== Drosophila melanogaster Gasp Gasp, isoform A ==

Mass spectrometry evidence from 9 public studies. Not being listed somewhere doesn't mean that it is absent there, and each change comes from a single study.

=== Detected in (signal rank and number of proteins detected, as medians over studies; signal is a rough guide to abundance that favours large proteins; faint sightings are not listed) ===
  prepupa — rank 610 of 6900 (1 study)
  larva — rank 540 of 5100 (2 studies, 520 to 570)
  head — rank 730 of 5300 (3 studies, 150 to 4100)
  trachea — rank 300 of 700 (1 study)
  whole body — rank 1200 of 3100 (3 studies, 360 to 2200)

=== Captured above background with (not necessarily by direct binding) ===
  Cmb:GFP with GFP nanobody-TurboID vs flies without Cmb:GFP [streptavidin pull-downs from testes lysates of Drosophila expressing GFP nanobody-TurboID]: 2.1x (n=3)